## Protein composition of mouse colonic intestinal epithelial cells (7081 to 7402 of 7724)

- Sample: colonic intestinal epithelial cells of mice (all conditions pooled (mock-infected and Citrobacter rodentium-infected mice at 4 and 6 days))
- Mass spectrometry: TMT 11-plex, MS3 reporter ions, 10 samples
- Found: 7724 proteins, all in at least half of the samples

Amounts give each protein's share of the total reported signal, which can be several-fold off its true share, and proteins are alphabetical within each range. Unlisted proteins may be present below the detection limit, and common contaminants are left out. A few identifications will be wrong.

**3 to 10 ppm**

| symbol | accession | protein name |
| --- | --- | --- |
| Abhd4 | Q8VD66 | (Lyso)-N-acylphosphatidylethanolamine lipase |
| Abitram | Q80ZQ9 | Protein Abitram |
| Acd | Q5EE38 | Adrenocortical dysplasia protein |
| Acer1 | Q8R4X1 | Alkaline ceramidase 1 |
| Acot3 | Q9QYR7 | Acyl-coenzyme A thioesterase 3 |
| Acot6 | Q32Q92 | Acyl-coenzyme A thioesterase 6 |
| Adam15 | O88839 | Disintegrin and metalloproteinase domain-containing protein 15 |
| Add2 | Q9QYB8 | Beta-adducin |
| Adnp2 | Q8CHC8 | Activity-dependent neuroprotector homeobox protein 2 |
| Aff1 | O88573 | AF4/FMR2 family member 1 |
| Aif1l | Q9EQX4 | Allograft inflammatory factor 1-like |
| Akt3 | Q9WUA6 | RAC-gamma serine/threonine-protein kinase |
| Alg6 | Q3TAE8 | Dolichyl pyrophosphate Man9GlcNAc2 alpha-1,3-glucosyltransferase |
| Amotl2 | Q8K371 | Angiomotin-like protein 2 |
| Amz2 | Q400C8 | Archaemetzincin-2 |
| Anapc10 | Q8K2H6 | Anaphase-promoting complex subunit 10 |
| Ankh | Q9JHZ2 | Mineralization regulator ANKH |
| Anxa9 | Q9JHQ0 | Annexin A9 |
| Apba3 | O88888 | Amyloid-beta A4 precursor protein-binding family A member 3 |
| Apbb2 | Q9DBR4 | Amyloid beta precursor protein binding family B member 2 |
| Aph1a | Q8BVF7 | Gamma-secretase subunit APH-1A |
| Arhgef6 | Q8K4I3 | Rho guanine nucleotide exchange factor 6 |
| Arvcf | P98203 | Splicing regulator ARVCF |
| Aurka | P97477 | Aurora kinase A |
| Axin1 | O35625 | Axin-1 |
| Azi2 | Q9QYP6 | 5-azacytidine-induced protein 2 |
| Bad | Q61337 | Bcl2-associated agonist of cell death |
| Bbx | Q8VBW5 | HMG box transcription factor BBX |
| Bclaf3 | A2AG58 | BCLAF1 and THRAP3 family member 3 |
| Birc2 | Q62210 | Baculoviral IAP repeat-containing protein 2 |
| Bok | O35425 | Bcl-2-related ovarian killer protein |
| Borcs8 | Q9D6Y4 | BLOC-1-related complex subunit 8 |
| Brat1 | Q8C3R1 | Integrator complex assembly factor BRAT1 |
| Brca1 | P48754 | Breast cancer type 1 susceptibility protein homolog |
| Brwd1 | Q921C3 | Bromodomain and WD repeat-containing protein 1 |
| Btbd9 | Q8C726 | BTB/POZ domain-containing protein 9 |
| C5ar1 | P30993 | C5a anaphylatoxin chemotactic receptor 1 |
| Cachd1 | Q6PDJ1 | VWFA and cache domain-containing protein 1 |
| Camk2b | P28652 | Calcium/calmodulin-dependent protein kinase type II subunit beta |
| Camsap1 | A2AHC3 | Calmodulin-regulated spectrin-associated protein 1 |
| Cand2 | Q6ZQ73 | Cullin-associated NEDD8-dissociated protein 2 |
| Card10 | P58660 | Caspase recruitment domain-containing protein 10 |
| Ccdc167 | Q9D162 | Coiled-coil domain-containing protein 167 |
| Ccdc174 | Q3U155 | Coiled-coil domain-containing protein 174 |
| Ccdc50 | Q810U5 | Coiled-coil domain-containing protein 50 |
| Ccdc88b | Q4QRL3 | Coiled-coil domain-containing protein 88B |
| Ccdc97 | Q9DBT3 | Coiled-coil domain-containing protein 97 |
| Ccndbp1 | Q3TVC7 | Cyclin-D1-binding protein 1 |
| Cdca2 | Q14B71 | Cell division cycle-associated protein 2 |
| Cdca3 | Q99M54 | Cell division cycle-associated protein 3 |
| Cdk2ap1 | O35207 | Cyclin-dependent kinase 2-associated protein 1 |
| Cdpf1 | Q8R3A2 | Cysteine-rich DPF motif domain-containing protein 1 |
| Cebpd | Q00322 | CCAAT/enhancer-binding protein delta |
| Cenpk | Q9ESN5 | Centromere protein K |
| Cep120 | Q7TSG1 | Centrosomal protein of 120 kDa |
| Cep63 | Q3UPP8 | Centrosomal protein of 63 kDa |
| Cfap418 | Q3UJP5 | Cilia- and flagella-associated protein 418 |
| Chac2 | Q9CQG1 | Putative glutathione-specific gamma-glutamylcyclotransferase 2 |
| Chd5 | A2A8L1 | Chromodomain-helicase-DNA-binding protein 5 |
| Chd9 | Q8BYH8 | Chromodomain-helicase-DNA-binding protein 9 |
| Chrac1 | Q9JKP8 | Chromatin accessibility complex protein 1 |
| Cmc4 | Q61908 | Cx9C motif-containing protein 4 |
| Cmtm4 | Q8CJ61 | CKLF-like MARVEL transmembrane domain-containing protein 4 |
| Cpn2 | Q9DBB9 | Carboxypeptidase N subunit 2 |
| Crtc1 | Q68ED7 | CREB-regulated transcription coactivator 1 |
| Ctdspl | P58465 | CTD small phosphatase-like protein |
| Cul7 | Q8VE73 | Cullin-7 |
| Cuzd1 | P70412 | CUB and zona pellucida-like domain-containing protein 1 |
| Cyb5r4 | Q3TDX8 | Cytochrome b5 reductase 4 |
| Cyp2d11 | P24457 | Cytochrome P450 2D11 |
| Cyth1 | Q9QX11 | Cytohesin-1 |
| Derpc | P0CG14 | Decreased expression in renal and prostate cancer protein |
| Dnajb2 | Q9QYI5 | DnaJ homolog subfamily B member 2 |
| Dnajc15 | Q78YY6 | DnaJ homolog subfamily C member 15 |
| Dnajc17 | Q91WT4 | DnaJ homolog subfamily C member 17 |
| Dnajc22 | Q8CHS2 | DnaJ homolog subfamily C member 22 |
| Dnajc28 | Q8VCE1 | DnaJ homolog subfamily C member 28 |
| Dus1l | Q8C2P3 | tRNA-dihydrouridine(16/17) synthase [NAD(P)(+)]-like |
| Dus2 | Q9D7B1 | tRNA-dihydrouridine(20) synthase [NAD(P)+]-like |
| Dusp22 | Q99N11 | Dual specificity protein phosphatase 22 |
| E2f8 | Q58FA4 | Transcription factor E2F8 |
| Ecm1 | Q61508 | Extracellular matrix protein 1 |
| Eif1ax | Q8BMJ3 | Eukaryotic translation initiation factor 1A, X-chromosomal |
| Elk4 | P41158 | ETS domain-containing protein Elk-4 |
| Enah | Q03173 | Protein enabled homolog |
| Eno2 | P17183 | Gamma-enolase |
| Entpd2 | O55026 | Ectonucleoside triphosphate diphosphohydrolase 2 |
| Entr1 | A2AIW0 | Endosome-associated-trafficking regulator 1 |
| Ess2 | O70279 | Splicing factor ESS-2 homolog |
| Etfbkmt | Q80ZM3 | Electron transfer flavoprotein beta subunit lysine methyltransferase |
| Fanca | Q9JL70 | Fanconi anemia group A protein homolog |
| Fancl | Q9CR14 | E3 ubiquitin-protein ligase FANCL |
| Fbp1 | Q9QXD6 | Fructose-1,6-bisphosphatase 1 |
| Fcn1 | O70165 | Ficolin-1 |
| Fem1b | Q9Z2G0 | Protein fem-1 homolog B |
| Fhip2b | Q80YR2 | FHF complex subunit HOOK-interacting protein 2B |
| Filip1l | Q6P6L0 | Filamin A-interacting protein 1-like |
| Fkbpl | O35450 | FK506-binding protein-like |
| Flcn | Q8QZS3 | Folliculin |
| Flvcr1 | B2RXV4 | Choline/ethanolamine transporter FLVCR1 |
| Foxa1 | P35582 | Hepatocyte nuclear factor 3-alpha |
| Foxo1 | Q9R1E0 | Forkhead box protein O1 |
| Foxp4 | Q9DBY0 | Forkhead box protein P4 |
| Fundc1 | Q9DB70 | FUN14 domain-containing protein 1 |
| Fzd1 | O70421 | Frizzled-1 |
| Fzd6 | Q61089 | Frizzled-6 |
| Gamt | O35969 | Guanidinoacetate N-methyltransferase |
| Ganc | Q8BVW0 | Neutral alpha-glucosidase C |
| Gatad1 | Q920S3 | GATA zinc finger domain-containing protein 1 |
| Gemin6 | Q9CX53 | Gem-associated protein 6 |
| Gfod2 | Q9CYH5 | Glucose-fructose oxidoreductase domain-containing protein 2 |
| Gga2 | Q6P5E6 | ADP-ribosylation factor-binding protein GGA2 |
| Glb1l | Q8VC60 | Beta-galactosidase-1-like protein |
| Glt8d1 | Q6NSU3 | Glycosyltransferase 8 domain-containing protein 1 |
| Gnat3 | Q3V3I2 | Guanine nucleotide-binding protein G(t) subunit alpha-3 |
| Gnpda2 | Q9CRC9 | Glucosamine-6-phosphate deaminase 2 |
| Gon7 | P0C8B4 | EKC/KEOPS complex subunit GON7 |
| Gpn2 | Q8VEJ1 | GPN-loop GTPase 2 |
| Gpr39 | Q5U431 | G-protein coupled receptor 39 |
| Gpsm1 | Q6IR34 | G-protein-signaling modulator 1 |
| Gucy1a1 | Q9ERL9 | Guanylate cyclase soluble subunit alpha-1 |
| Gulp1 | Q8K2A1 | PTB domain-containing engulfment adapter protein 1 |
| Gzf1 | Q4VBD9 | GDNF-inducible zinc finger protein 1 |
| H2-DMb1 | P35737 | Class II histocompatibility antigen, M beta 1 chain |
| Hgf | Q08048 | Hepatocyte growth factor |
| Hras | Q61411 | GTPase HRas |
| Hyal2 | O35632 | Hyaluronidase-2 |
| Hykk | Q5U5V2 | Hydroxylysine kinase |
| Ice1 | E9Q286 | Little elongation complex subunit 1 |
| Ifi202 | Q9R002 | Interferon-activable protein 202 |
| Ifitm2 | Q99J93 | Interferon-induced transmembrane protein 2 |
| Ift25 | Q9D6H2 | Intraflagellar transport protein 25 homolog |
| Igf2bp3 | Q9CPN8 | Insulin-like growth factor 2 mRNA-binding protein 3 |
| Ighg2b | P01867 | Immunoglobulin heavy constant gamma 2B |
| Il16 | O54824 | Pro-interleukin-16 |
| Impact | O55091 | Protein IMPACT |
| Irak1 | Q62406 | Interleukin-1 receptor-associated kinase 1 |
| Irf9 | Q61179 | Interferon regulatory factor 9 |
| Itgb3 | O54890 | Integrin beta-3 |
| Itpka | Q8R071 | Inositol-trisphosphate 3-kinase A |
| Iyd | Q9DCX8 | Iodotyrosine deiodinase 1 |
| Jade3 | Q6IE82 | Protein Jade-3 |
| Jak3 | Q62137 | Tyrosine-protein kinase JAK3 |
| Jtb | O88824 | Protein JTB |
| Jun | P05627 | Transcription factor Jun |
| Kat5 | Q8CHK4 | Histone acetyltransferase KAT5 |
| Kbtbd11 | Q8BNW9 | Kelch repeat and BTB domain-containing protein 11 |
| Kcnn4 | O89109 | Intermediate conductance calcium-activated potassium channel protein 4 |
| Kdm1b | Q8CIG3 | Lysine-specific histone demethylase 1B |
| Kif1a | P33173 | Kinesin-like protein KIF1A |
| Kif5a | P33175 | Kinesin heavy chain isoform 5A |
| Klhl11 | Q8CE33 | Kelch-like protein 11 |
| Lats2 | Q7TSJ6 | Serine/threonine-protein kinase LATS2 |
| Lipt2 | Q9D009 | Octanoyl-[acyl-carrier-protein]:protein N-octanoyltransferase LIPT2, mitochondrial |
| Lrrc66 | Q8K0B3 | Leucine-rich repeat-containing protein 66 |
| Lyst | P97412 | Lysosomal-trafficking regulator |
| Map3k3 | Q61084 | Mitogen-activated protein kinase kinase kinase 3 |
| Mbp | P04370 | Myelin basic protein |
| Mcoln1 | Q99J21 | Mucolipin-1 |
| Med11 | Q9D8C6 | Mediator of RNA polymerase II transcription subunit 11 |
| Med26 | Q7TN02 | Mediator of RNA polymerase II transcription subunit 26 |
| Metrnl | Q8VE43 | Meteorin-like protein |
| Mfap4 | Q9D1H9 | Microfibril-associated glycoprotein 4 |
| Mfsd1 | Q9DC37 | Lysosomal dipeptide transporter MFSD1 |
| Mib2 | Q8R516 | E3 ubiquitin-protein ligase MIB2 |
| Mmp15 | O54732 | Matrix metalloproteinase-15 |
| MNCb-2990 | Q9JJ93 | Uncharacterized protein C14orf119 homolog |
| Mrgbp | Q9DAT2 | MRG/MORF4L-binding protein |
| Msl1 | Q6PDM1 | Male-specific lethal 1 homolog |
| Msl3 | Q9WVG9 | MSL complex subunit 3 |
| Mt1 | P02802 | Metallothionein-1 |
| Mt2 | P02798 | Metallothionein-2 |
| Myh8 | P13542 | Myosin-8 |
| Myo9a | Q8C170 | Unconventional myosin-IXa |
| Napepld | Q8BH82 | N-acyl-phosphatidylethanolamine-hydrolyzing phospholipase D |
| Nebl | Q9DC07 | LIM zinc-binding domain-containing Nebulette |
| Nek4 | Q9Z1J2 | Serine/threonine-protein kinase Nek4 |
| Neo1 | P97798 | Neogenin |
| Neu3 | Q9JMH7 | Sialidase-3 |
| Nipal1 | Q8BMW7 | Magnesium transporter NIPA3 |
| Nme4 | Q9WV84 | Nucleoside diphosphate kinase, mitochondrial |
| Nol3 | Q9D1X0 | Nucleolar protein 3 |
| Nos1ap | Q9D3A8 | Carboxyl-terminal PDZ ligand of neuronal nitric oxide synthase protein |
| Nox1 | Q8CIZ9 | NADPH oxidase 1 |
| Nr2c1 | Q505F1 | Nuclear receptor subfamily 2 group C member 1 |
| Nudt14 | Q9D142 | Uridine diphosphate glucose pyrophosphatase NUDT14 |
| Obscn | A2AAJ9 | Obscurin |
| Obsl1 | D3YYU8 | Obscurin-like protein 1 |
| Ormdl1 | Q921I0 | ORM1-like protein 1 |
| P18528 | P18528 | Ig heavy chain V region 6.96 |
| Palm | Q9Z0P4 | Paralemmin-1 |
| Palmd | Q9JHU2 | Palmdelphin |
| Pamr1 | Q8BU25 | Inactive serine protease PAMR1 |
| Pbx1 | P41778 | Pre-B-cell leukemia transcription factor 1 |
| Pcgf2 | P23798 | Polycomb group RING finger protein 2 |
| Pclaf | Q9CQX4 | PCNA-associated factor |
| Pcsk7 | Q61139 | Proprotein convertase subtilisin/kexin type 7 |
| Pde7a | P70453 | High affinity 3',5'-cyclic-AMP phosphodiesterase 7A |
| Pdgfa | P20033 | Platelet-derived growth factor subunit A |
| Peak1 | Q69Z38 | Inactive tyrosine-protein kinase PEAK1 |
| Pex11a | Q9Z211 | Peroxisomal membrane protein 11A |
| Pheta1 | Q8BH49 | Sesquipedalian-1 |
| Phka2 | Q8BWJ3 | Phosphorylase b kinase regulatory subunit alpha, liver isoform |
| Phykpl | Q8R1K4 | 5-phosphohydroxy-L-lysine phospho-lyase |
| Pik3r2 | O08908 | Phosphatidylinositol 3-kinase regulatory subunit beta |
| Pip4k2a | O70172 | Phosphatidylinositol 5-phosphate 4-kinase type-2 alpha |
| Plek | Q9JHK5 | Pleckstrin |
| Plekhb2 | Q9QZC7 | Pleckstrin homology domain-containing family B member 2 |
| Plekhh3 | Q8VCE9 | Pleckstrin homology domain-containing family H member 3 |
| Plod2 | Q9R0B9 | Procollagen-lysine,2-oxoglutarate 5-dioxygenase 2 |
| Pole4 | Q9CQ36 | DNA polymerase epsilon subunit 4 |
| Polr3h | Q9D2C6 | DNA-directed RNA polymerase III subunit RPC8 |
| Pomt1 | Q8R2R1 | Protein O-mannosyl-transferase 1 |
| Pop7 | Q9DCH2 | Ribonuclease P protein subunit p20 |
| Ppcdc | Q8BZB2 | Phosphopantothenoylcysteine decarboxylase |
| Ppfia3 | P60469 | Liprin-alpha-3 |
| Ppp1r14b | Q62084 | Protein phosphatase 1 regulatory subunit 14B |
| Ptpn13 | Q64512 | Tyrosine-protein phosphatase non-receptor type 13 |
| Ptpre | P49446 | Receptor-type tyrosine-protein phosphatase epsilon |
| Pxdn | Q3UQ28 | Peroxidasin homolog |
| Q0VG49 | Q0VG49 | Uncharacterized protein C15orf61 homolog |
| Q8VCE4 | Q8VCE4 | Uncharacterized protein C9orf40 homolog |
| Q8VE95 | Q8VE95 | UPF0598 protein C8orf82 homolog |
| Rab2b | P59279 | Ras-related protein Rab-2B |
| Rab38 | Q8QZZ8 | Ras-related protein Rab-38 |
| Rab3c | P62823 | Ras-related protein Rab-3C |
| Rac2 | Q05144 | Ras-related C3 botulinum toxin substrate 2 |
| Rassf3 | Q99P51 | Ras association domain-containing protein 3 |
| Rcn3 | Q8BH97 | Reticulocalbin-3 |
| Rgn | Q64374 | Regucalcin |
| Ric8b | Q80XE1 | Chaperone Ric-8B |
| Rin3 | P59729 | Ras and Rab interactor 3 |
| Rmdn2 | Q8BSE0 | Regulator of microtubule dynamics protein 2 |
| Rnf115 | Q9D0C1 | E3 ubiquitin-protein ligase RNF115 |
| Rnf186 | Q9D241 | E3 ubiquitin-protein ligase RNF186 |
| Rnf34 | Q99KR6 | E3 ubiquitin-protein ligase RNF34 |
| Rpain | Q9CWY9 | RPA-interacting protein |
| Rwdd2b | Q99M03 | RWD domain-containing protein 2B |
| Rxrb | P28704 | Retinoic acid receptor RXR-beta |
| S100a4 | P07091 | Protein S100-A4 |
| Samd1 | D3YXK1 | Sterile alpha motif domain-containing protein 1 |
| Sap30 | O88574 | Histone deacetylase complex subunit SAP30 |
| Scrn3 | Q3TMH2 | Secernin-3 |
| Selenop | P70274 | Selenoprotein P |
| Sema4d | O09126 | Semaphorin-4D |
| Sema6a | O35464 | Semaphorin-6A |
| Serpina10 | Q8R121 | Protein Z-dependent protease inhibitor |
| Serpina1b | P22599 | Alpha-1-antitrypsin 1-2 |
| Serpina1e | Q00898 | Alpha-1-antitrypsin 1-5 |
| Sft2d2 | Q8VD57 | Vesicle transport protein SFT2B |
| Sh3rf1 | Q69ZI1 | E3 ubiquitin-protein ligase SH3RF1 |
| Shb | Q6PD21 | SH2 domain-containing adapter protein B |
| Sin3b | Q62141 | Paired amphipathic helix protein Sin3b |
| Slc12a4 | Q9JIS8 | Solute carrier family 12 member 4 |
| Slc17a5 | Q8BN82 | Sialin |
| Slc25a34 | A2ADF7 | Solute carrier family 25 member 34 |
| Slc29a3 | Q99P65 | Equilibrative nucleoside transporter 3 |
| Slc41a2 | Q8BYR8 | Solute carrier family 41 member 2 |
| Slc52a3 | Q9D6X5 | Solute carrier family 52, riboflavin transporter, member 3 |
| Slc5a6 | Q5U4D8 | Sodium-dependent multivitamin transporter |
| Slc7a6 | Q8BGK6 | Y+L amino acid transporter 2 |
| Smurf2 | A2A5Z6 | E3 ubiquitin-protein ligase SMURF2 |
| Snx18 | Q91ZR2 | Sorting nexin-18 |
| Snx33 | Q4VAA7 | Sorting nexin-33 |
| Sorcs2 | Q9EPR5 | VPS10 domain-containing receptor SorCS2 |
| Sos2 | Q02384 | Son of sevenless homolog 2 |
| Sp2 | Q9D2H6 | Transcription factor Sp2 |
| Spice1 | Q8C804 | Spindle and centriole-associated protein 1 |
| St3gal1 | P54751 | CMP-N-acetylneuraminate-beta-galactosamide-alpha-2,3-sialyltransferase 1 |
| St8sia5 | P70126 | Alpha-2,8-sialyltransferase 8E |
| Steap1 | Q9CWR7 | STEAP1 protein |
| Strip2 | Q8C9H6 | Striatin-interacting proteins 2 |
| Sts | P50427 | Steryl-sulfatase |
| Surf2 | P09926 | Surfeit locus protein 2 |
| Swi5 | Q8K3D3 | DNA repair protein SWI5 homolog |
| Taf10 | Q8K0H5 | Transcription initiation factor TFIID subunit 10 |
| Taf8 | Q9EQH4 | Transcription initiation factor TFIID subunit 8 |
| Tbc1d30 | Q69ZT9 | TBC1 domain family member 30 |
| Tbrg1 | Q3UB74 | Transforming growth factor beta regulator 1 |
| Tead3 | P70210 | Transcriptional enhancer factor TEF-5 |
| Ten1 | Q9D7K2 | CST complex subunit TEN1 |
| Tepsin | Q3U3N6 | AP-4 complex accessory subunit Tepsin |
| Tesk2 | Q8VCT9 | Dual specificity testis-specific protein kinase 2 |
| Tgoln2 | Q62314 | Trans-Golgi network integral membrane protein 2 |
| Timp3 | P39876 | Metalloproteinase inhibitor 3 |
| Tinf2 | Q9QXG9 | TERF1-interacting nuclear factor 2 |
| Tm4sf20 | Q9CQY8 | Transmembrane 4 L6 family member 20 |
| Tmem238 | A9JSM3 | Transmembrane protein 238 |
| Tmem50a | Q9CXL1 | Transmembrane protein 50A |
| Tmem54 | Q9D7S1 | Transmembrane protein 54 |
| Tnfaip8l2 | Q9D8Y7 | Tumor necrosis factor alpha-induced protein 8-like protein 2 |
| Topors | Q80Z37 | E3 ubiquitin-protein ligase Topors |
| Tpcn2 | Q8BWC0 | Two pore channel protein 2 |
| Tprg1l | Q9DBS2 | Tumor protein p63-regulated gene 1-like protein |
| Trim8 | Q99PJ2 | E3 ubiquitin-protein ligase TRIM8 |
| Tsen34 | Q8BMZ5 | tRNA-splicing endonuclease subunit Sen34 |
| Tspan33 | Q8R3S2 | Tetraspanin-33 |
| Tubb4a | Q9D6F9 | Tubulin beta-4A chain |
| Tyw3 | Q8BSA9 | tRNA wybutosine-synthesizing protein 3 homolog |
| Ube2b | P63147 | Ubiquitin-conjugating enzyme E2 B |
| Ube2j2 | Q6P073 | Ubiquitin-conjugating enzyme E2 J2 |
| Ucp2 | P70406 | Dicarboxylate carrier UCP2 |
| Ugt2b17 | P17717 | UDP-glucuronosyltransferase 2B17 |
| Upk3b | Q80YF6 | Uroplakin-3b |
| Usp46 | P62069 | Ubiquitin carboxyl-terminal hydrolase 46 |
| Vhl | P40338 | von Hippel-Lindau disease tumor suppressor |
| Vldlr | P98156 | Very low-density lipoprotein receptor |
| Wdr47 | Q8CGF6 | WD repeat-containing protein 47 |
| Wrap73 | Q9JM98 | WD repeat-containing protein WRAP73 |
| Zbtb14 | Q08376 | Zinc finger and BTB domain-containing protein 14 |
| Zc3h8 | Q9JJ48 | Zinc finger CCCH domain-containing protein 8 |
| Zcchc2 | Q69ZB8 | Zinc finger CCHC domain-containing protein 2 |
| Zdhhc18 | Q5Y5T2 | Palmitoyltransferase ZDHHC18 |
| Zdhhc23 | Q5Y5T3 | Palmitoyltransferase ZDHHC23 |
| Zhx1 | P70121 | Zinc fingers and homeoboxes protein 1 |
| Znf131 | Q8K3J5 | Zinc finger protein 131 |
| Znf280d | Q68FE8 | Zinc finger protein 280D |
| Znf574 | Q8BY46 | Zinc finger protein 574 |
| Znf652 | Q5DU09 | Zinc finger protein 652 |
| Znf668 | Q8K2R5 | Zinc finger protein 668 |
| Znf672 | Q99LH4 | Zinc finger protein 672 |
| Zscan26 | Q5RJ54 | Zinc finger and SCAN domain-containing protein 26 |